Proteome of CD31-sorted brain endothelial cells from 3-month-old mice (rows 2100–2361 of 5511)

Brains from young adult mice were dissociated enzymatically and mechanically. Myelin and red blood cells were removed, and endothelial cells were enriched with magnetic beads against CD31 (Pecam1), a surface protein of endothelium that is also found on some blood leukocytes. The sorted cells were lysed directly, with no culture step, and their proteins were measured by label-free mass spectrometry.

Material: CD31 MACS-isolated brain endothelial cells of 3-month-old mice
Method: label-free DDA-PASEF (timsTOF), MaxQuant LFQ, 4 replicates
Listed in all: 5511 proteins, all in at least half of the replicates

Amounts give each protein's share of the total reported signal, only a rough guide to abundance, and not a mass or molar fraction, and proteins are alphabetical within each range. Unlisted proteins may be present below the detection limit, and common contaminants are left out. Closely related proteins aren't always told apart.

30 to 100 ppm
gene name	protein id	name
Aak1	Q3UHJ0	AP2-associated protein kinase 1
Abca1	P41233	Phospholipid-transporting ATPase ABCA1
Abcb7	Q61102	Iron-sulfur clusters transporter ABCB7, mitochondrial
Abhd16a	Q9Z1Q2	Phosphatidylserine lipase ABHD16A
Abhd3	Q91ZH7	Phospholipase ABHD3
Abhd6	Q8R2Y0	Monoacylglycerol lipase ABHD6
Acad12	D3Z7X0	Acyl-Coenzyme A dehydrogenase family, member 12
Acot7	Q91V12	Cytosolic acyl coenzyme A thioester hydrolase
Acsbg1	Q99PU5	Long-chain-fatty-acid--CoA ligase ACSBG1
Adpgk	Q8VDL4	ADP-dependent glucokinase
Adprh	P54923	ADP-ribosylhydrolase ARH1
Adsl	P54822	Adenylosuccinate lyase
Agpat4	Q8K4X7	1-acyl-sn-glycerol-3-phosphate acyltransferase delta
Agpat5	Q9D1E8	1-acyl-sn-glycerol-3-phosphate acyltransferase epsilon
Ano10	Q8BH79	Anoctamin-10
Anxa4	P97429	Annexin A4
Apeh	Q8R146	Acylamino-acid-releasing enzyme
Arl1	P61211	ADP-ribosylation factor-like protein 1
Arln	Q99M08	Sarcoplasmic/endoplasmic reticulum calcium ATPase regulator ARLN
Ass1	P16460	Argininosuccinate synthase
Atad3a	Q925I1	ATPase family AAA domain-containing protein 3A
Atg16l1	Q8C0J2	Autophagy-related protein 16-1
Atl2	Q6PA06	Atlastin-2
Atp13a1	Q9EPE9	Endoplasmic reticulum transmembrane helix translocase
Atp2b4	Q6Q477	Plasma membrane calcium-transporting ATPase 4
Atp6v1c1	Q9Z1G3	V-type proton ATPase subunit C 1
Bag6	Q9Z1R2	Large proline-rich protein BAG6
Bclaf1	Q8K019	Bcl-2-associated transcription factor 1
C1qb	P14106	Complement C1q subcomponent subunit B
Cab39	Q06138	Calcium-binding protein 39
Camk2b	P28652	Calcium/calmodulin-dependent protein kinase type II subunit beta
Cbr3	Q8K354	Carbonyl reductase [NADPH] 3
Ccdc90b	Q8C3X2	Coiled-coil domain-containing protein 90B, mitochondrial
Cdh2	P15116	Cadherin-2
Cdkn2aip	Q8BI72	CDKN2A-interacting protein
Champ1	Q8K327	Chromosome alignment-maintaining phosphoprotein 1
Chdh	Q8BJ64	Choline dehydrogenase, mitochondrial
Cherp	Q8CGZ0	Calcium homeostasis endoplasmic reticulum protein
Chmp3	Q9CQ10	Charged multivesicular body protein 3
Chp1	P61022	Calcineurin B homologous protein 1
Clec2d	Q91V08	C-type lectin domain family 2 member D
Coa3	Q9D2R6	Cytochrome c oxidase assembly factor 3 homolog, mitochondrial
Colgalt1	Q8K297	Procollagen galactosyltransferase 1
Cops8	Q8VBV7	COP9 signalosome complex subunit 8
Coq9	Q8K1Z0	Ubiquinone biosynthesis protein COQ9, mitochondrial
Coro7	Q9D2V7	Coronin-7
Cpne3	Q8BT60	Copine-3
Cpox	P36552	Oxygen-dependent coproporphyrinogen-III oxidase, mitochondrial
Cpsf1	Q9EPU4	Cleavage and polyadenylation specificity factor subunit 1
Creld2	Q9CYA0	Protein disulfide isomerase Creld2
Ctbp2	P56546	C-terminal-binding protein 2
Cyp20a1	Q8BKE6	Cytochrome P450 20A1
Denr	Q9CQJ6	Density-regulated protein
Derl1	Q99J56	Derlin-1
Dhcr7	O88455	7-dehydrocholesterol reductase
Dhdh	Q9DBB8	Trans-1,2-dihydrobenzene-1,2-diol dehydrogenase
Dnajb1	Q9QYJ3	DnaJ homolog subfamily B member 1
Dnajc11	Q5U458	DnaJ homolog subfamily C member 11
Dnajc13	D4AFX7	DnaJ heat shock protein family (Hsp40) member C13
Dnajc7	Q9QYI3	DnaJ homolog subfamily C member 7
Dpp3	Q99KK7	Dipeptidyl peptidase 3
Dpy19l4	A2AJQ3	Probable C-mannosyltransferase DPY19L4
Dpysl3	Q62188	Dihydropyrimidinase-related protein 3
Drg1	P32233	Developmentally-regulated GTP-binding protein 1
Dynlt3	P56387	Dynein light chain Tctex-type 3
Ece1	Q4PZA2	Endothelin-converting enzyme 1
Edc4	Q3UJB9	Enhancer of mRNA-decapping protein 4
Eea1	Q8BL66	Early endosome antigen 1
Ehhadh	Q9DBM2	Peroxisomal bifunctional enzyme
Eif2a	Q8BJW6	Eukaryotic translation initiation factor 2A
Eif3k	Q9DBZ5	Eukaryotic translation initiation factor 3 subunit K
Eif4ebp2	P70445	Eukaryotic translation initiation factor 4E-binding protein 2
Eif4g2	Q62448	Eukaryotic translation initiation factor 4 gamma 2
Elmo2	Q8BHL5	Engulfment and cell motility protein 2
Enpp4	Q8BTJ4	Bis(5'-adenosyl)-triphosphatase enpp4
Exoc4	O35382	Exocyst complex component 4
Exosc10	P56960	Exosome complex component 10
Fadd	Q61160	FAS-associated death domain protein
Farsb	Q9WUA2	Phenylalanine--tRNA ligase beta subunit
Fhl3	Q9R059	Four and a half LIM domains protein 3
Galnt2	Q6PB93	Polypeptide N-acetylgalactosaminyltransferase 2
Gatd1	Q8BFQ8	Glutamine amidotransferase-like class 1 domain-containing protein 1
Gbp7	Q91Z40	Guanylate-binding protein 7
Gclm	O09172	Glutamate--cysteine ligase regulatory subunit
Gcn1	E9PVA8	Stalled ribosome sensor GCN1
Gde1	Q9JL56	Glycerophosphodiester phosphodiesterase 1
Ghdc	Q99J23	GH3 domain-containing protein
Gk	Q64516	Glycerol kinase
Glmp	Q9JHJ3	Glycosylated lysosomal membrane protein
Glo1	Q9CPU0	Lactoylglutathione lyase
Glrx	Q9QUH0	Glutaredoxin-1
Gmps	Q3THK7	GMP synthase [glutamine-hydrolyzing]
Gps1	Q99LD4	COP9 signalosome complex subunit 1
Gpt2	Q8BGT5	Alanine aminotransferase 2
Gsk3b	Q9WV60	Glycogen synthase kinase-3 beta
Gstt2	Q61133	Glutathione S-transferase theta-2
Gucy1b1	O54865	Guanylate cyclase soluble subunit beta-1
Gulp1	Q8K2A1	PTB domain-containing engulfment adapter protein 1
Gusb	P12265	Beta-glucuronidase
Hdhd3	Q9CYW4	Haloacid dehalogenase-like hydrolase domain-containing protein 3
Hsbp1	Q9CQZ1	Heat shock factor-binding protein 1
Hspa12a	Q8K0U4	Heat shock 70 kDa protein 12A
Htra2	Q9JIY5	Serine protease HTRA2, mitochondrial
Iah1	Q9DB29	Isoamyl acetate-hydrolyzing esterase 1 homolog
Ifit1	Q64282	Antiviral innate immune response effector IFIT1
Ik	Q9Z1M8	Protein Red
Inf2	Q0GNC1	Inverted formin-2
Ipo5	Q8BKC5	Importin-5
Itga3	Q62470	Integrin alpha-3
Itgav	P43406	Integrin alpha-V
Itm2a	Q61500	Integral membrane protein 2A
Kcnj10	Q9JM63	ATP-sensitive inward rectifier potassium channel 10
Kpna2	P52293	Importin subunit alpha-1
Kyat3	Q71RI9	Kynurenine--oxoglutarate transaminase 3
Lactb	Q9EP89	Serine beta-lactamase-like protein LACTB, mitochondrial
Lactb2	Q99KR3	Endoribonuclease LACTB2
Lgals3bp	Q07797	Galectin-3-binding protein
Lmo7	E9PYF4	LIM domain only 7
Lrp8	Q924X6	Low-density lipoprotein receptor-related protein 8
Luc7l3	Q5SUF2	Luc7-like protein 3
Lxn	P70202	Latexin
Map2k4	P47809	Dual specificity mitogen-activated protein kinase kinase 4
Map4k2	Q61161	Mitogen-activated protein kinase kinase kinase kinase 2
Map7d1	A2AJI0	MAP7 domain-containing protein 1
Mboat7	Q8CHK3	Membrane-bound acylglycerophosphatidylinositol O-acyltransferase MBOAT7
Mdp1	Q9D967	Magnesium-dependent phosphatase 1
Metap2	O08663	Methionine aminopeptidase 2
Mff	Q6PCP5	Mitochondrial fission factor
Mob1a/Mob1b	Q921Y0	MOB kinase activator 1A
Mospd1	Q8VEL0	Motile sperm domain-containing protein 1
Mpi	Q924M7	Mannose-6-phosphate isomerase
Mpp7	Q8BVD5	MAGUK p55 subfamily member 7
Mrtfb	P59759	Myocardin-related transcription factor B
Mtrex	Q9CZU3	Exosome RNA helicase MTR4
Mycbp2	Q7TPH6	E3 ubiquitin-protein ligase MYCBP2
Myo18a	Q9JMH9	Unconventional myosin-XVIIIa
Nans	Q99J77	N-acetylneuraminate-9-phosphate synthase
Npepl1	Q6NSR8	Probable aminopeptidase NPEPL1
Nrip2	Q9JHR9	Nuclear receptor-interacting protein 2
Nrm	Q8VC65	Nurim
Nsdhl	Q9R1J0	Sterol-4-alpha-carboxylate 3-dehydrogenase, decarboxylating
Nup153	E9Q3G8	Nuclear pore complex protein Nup153
Nup205	A0A0J9YUD5	Nucleoporin 205
Nup35	Q8R4R6	Nucleoporin NUP35
Oxsr1	Q6P9R2	Serine/threonine-protein kinase OSR1
Pcnp	Q6P8I4	PEST proteolytic signal-containing nuclear protein
Pcp4	P63054	Calmodulin regulator protein PCP4
Pdcd4	Q61823	Programmed cell death protein 4
Pdcd5	P56812	Programmed cell death protein 5
Pdk3	Q922H2	[Pyruvate dehydrogenase (acetyl-transferring)] kinase isozyme 3, mitochondrial
Pdpr	Q7TSQ8	Pyruvate dehydrogenase phosphatase regulatory subunit, mitochondrial
Pfas	Q5SUR0	Phosphoribosylformylglycinamidine synthase
Phf3	B2RQG2	PHD finger protein 3
Pin1	Q9QUR7	Peptidyl-prolyl cis-trans isomerase NIMA-interacting 1
Plcd1	Q8R3B1	1-phosphatidylinositol 4,5-bisphosphate phosphodiesterase delta-1
Pld3	O35405	5'-3' exonuclease PLD3
Plxnb2	B2RXS4	Plexin-B2
Pmpca	Q9DC61	Mitochondrial-processing peptidase subunit alpha
Pnkp	Q9JLV6	Bifunctional polynucleotide phosphatase/kinase
Poglut1	Q8BYB9	Protein O-glucosyltransferase 1
Ppa1	Q9D819	Inorganic pyrophosphatase
Ppil1	Q9D0W5	Peptidyl-prolyl cis-trans isomerase-like 1
Ppme1	Q8BVQ5	Protein phosphatase methylesterase 1
Ppp1cc	P63087	Serine/threonine-protein phosphatase PP1-gamma catalytic subunit
Ppp1r8	Q8R3G1	Nuclear inhibitor of protein phosphatase 1
Ppp6c	Q9CQR6	Serine/threonine-protein phosphatase 6 catalytic subunit
Prkag1	O54950	5'-AMP-activated protein kinase subunit gamma-1
Prkch	P23298	Protein kinase C eta type
Prp4k	Q61136	Serine/threonine-protein kinase PRP4 homolog
Prune1	Q8BIW1	Exopolyphosphatase PRUNE1
Psat1	Q99K85	Phosphoserine aminotransferase
Psmd6	Q99JI4	26S proteasome non-ATPase regulatory subunit 6
Psmd8	Q9CX56	26S proteasome non-ATPase regulatory subunit 8
Ptgis	O35074	Prostacyclin synthase
Ptk2	P34152	Focal adhesion kinase 1
Ptprg	Q05909	Receptor-type tyrosine-protein phosphatase gamma
Ptprm	P28828	Receptor-type tyrosine-protein phosphatase mu
Q8VE95	Q8VE95	UPF0598 protein C8orf82 homolog
Rab23	P35288	Ras-related protein Rab-23
Rab3a	P63011	Ras-related protein Rab-3A
Rac2	Q05144	Ras-related C3 botulinum toxin substrate 2
Ralgapa1	Q6GYP7	Ral GTPase-activating protein subunit alpha-1
Rbbp7	Q60973	Histone-binding protein RBBP7
Rbpms	Q9WVB0	RNA-binding protein with multiple splicing
Rdh11	Q9QYF1	Retinol dehydrogenase 11
Rexo2	Q9D8S4	Oligoribonuclease, mitochondrial
Rhob	P62746	Rho-related GTP-binding protein RhoB
Ric8a	Q3TIR3	Chaperone Ric-8A
Rnf114	Q9ET26	E3 ubiquitin-protein ligase RNF114
Rnf121	Q8R1Z9	E3 ubiquitin ligase Rnf121
Robo4	Q8C310	Roundabout homolog 4
Rps6ka1	P18653	Ribosomal protein S6 kinase alpha-1
RtcA	Q9D7H3	RNA 3'-terminal phosphate cyclase
S100a1	P56565	Protein S100-A1
S1pr1	O08530	Sphingosine 1-phosphate receptor 1
Sap18	O55128	Histone deacetylase complex subunit SAP18
Sbds	P70122	Ribosome maturation protein SBDS
Scamp2	Q9ERN0	Secretory carrier-associated membrane protein 2
Scamp3	O35609	Secretory carrier-associated membrane protein 3
Scarf1	Q5ND28	Scavenger receptor class F member 1
Sec23ip	Q6NZC7	SEC23-interacting protein
Seh1l	Q8R2U0	Nucleoporin SEH1
Sel1l	Q9Z2G6	Protein sel-1 homolog 1
Senp7	Q8BUH8	Sentrin-specific protease 7
Serpina1e	Q00898	Alpha-1-antitrypsin 1-5
Serpina3k	P07759	Serine protease inhibitor A3K
Sigirr	Q9JLZ8	Single Ig IL-1-related receptor
Slc12a9	Q99MR3	Solute carrier family 12 member 9
Slc25a51	Q5HZI9	Mitochondrial nicotinamide adenine dinucleotide transporter SLC25A51
Slc44a2	Q8BY89	Choline transporter-like protein 2
Smpd2	O70572	Sphingomyelin phosphodiesterase 2
Snf8	Q9CZ28	Vacuolar-sorting protein SNF8
Snx27	Q3UHD6	Sorting nexin-27
Snx9	Q91VH2	Sorting nexin-9
Srp54	P14576	Signal recognition particle subunit SRP54
Srp68	Q8BMA6	Signal recognition particle subunit SRP68
Srrm1	Q52KI8	Serine/arginine repetitive matrix protein 1
Srsf4	Q8VE97	Serine/arginine-rich splicing factor 4
Srsf9	Q9D0B0	Serine/arginine-rich splicing factor 9
Ssbp1	Q9CYR0	Single-stranded DNA-binding protein, mitochondrial
Stam	P70297	Signal transducing adapter molecule 1
Steap3	Q8CI59	Metalloreductase STEAP3
Stim2	P83093	Stromal interaction molecule 2
Stmn1	P54227	Stathmin
Sts	P50427	Steryl-sulfatase
Stx16	Q8BVI5	Syntaxin-16
Stx5	Q8K1E0	Syntaxin-5
Stx6	Q9JKK1	Syntaxin-6
Supt16h	Q920B9	FACT complex subunit SPT16
Surf1	P09925	Surfeit locus protein 1
Swap70	Q6A028	Switch-associated protein 70
Synj2bp	Q9D6K5	Synaptojanin-2-binding protein
Tap1	P21958	Antigen peptide transporter 1
Tcerg1	Q8CGF7	Transcription elongation regulator 1
Tial1	P70318	Nucleolysin TIAR
Tiprl	Q8BH58	TIP41-like protein
Tmem65	Q4VAE3	Transmembrane protein 65
Tnpo1	Q8BFY9	Transportin-1
Tor3a	Q9ER38	Torsin-3A
Trim56	Q80VI1	E3 ubiquitin-protein ligase TRIM56
Trnt1	Q8K1J6	CCA tRNA nucleotidyltransferase 1, mitochondrial
Trpv4	Q9EPK8	Transient receptor potential cation channel subfamily V member 4
Tspo	P50637	Translocator protein
Ttc7b	E9Q6P5	Tetratricopeptide repeat protein 7B
Ubqln1	Q8R317	Ubiquilin-1
Ubxn1	Q922Y1	UBX domain-containing protein 1
Upf1	Q9EPU0	Regulator of nonsense transcripts 1
Urod	P70697	Uroporphyrinogen decarboxylase
Usp33	Q8R5K2	Ubiquitin carboxyl-terminal hydrolase 33
Usp48	Q3V0C5	Ubiquitin carboxyl-terminal hydrolase 48
Usp7	Q6A4J8	Ubiquitin carboxyl-terminal hydrolase 7
Vac14	Q80WQ2	Protein VAC14 homolog
Vbp1	P61759	Prefoldin subunit 3
Vmp1	Q99KU0	Vacuole membrane protein 1
Vps26b	Q8C0E2	Vacuolar protein sorting-associated protein 26B
Vps4b	P46467	Vacuolar protein sorting-associated protein 4B
Vti1b	O88384	Vesicle transport through interaction with t-SNAREs homolog 1B
Vwa8	Q8CC88	von Willebrand factor A domain-containing protein 8
Xpnpep1	Q6P1B1	Xaa-Pro aminopeptidase 1
Yap1	P46938	Transcriptional coactivator YAP1
Ykt6	Q9CQW1	Synaptobrevin homolog YKT6
Zc3h4	Q6ZPZ3	Zinc finger CCCH domain-containing protein 4